**Serine/threonine-protein kinase oca2 (oca2), Schizosaccharomyces pombe**

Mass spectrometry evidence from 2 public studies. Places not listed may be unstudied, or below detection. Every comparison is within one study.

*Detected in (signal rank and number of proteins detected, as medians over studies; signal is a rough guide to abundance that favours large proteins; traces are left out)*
cultured cells; no. 1700 of 3600 (1 study)

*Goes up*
phosphate-free medium for 8 h vs before starvation [Schizosaccharomyces pombe whole-cell lysates]: 1.4x
phosphate-free medium for 12 h vs before starvation [Schizosaccharomyces pombe whole-cell lysates]: 1.5x
phosphate-free medium for 24 h vs before starvation [Schizosaccharomyces pombe whole-cell lysates]: 1.7x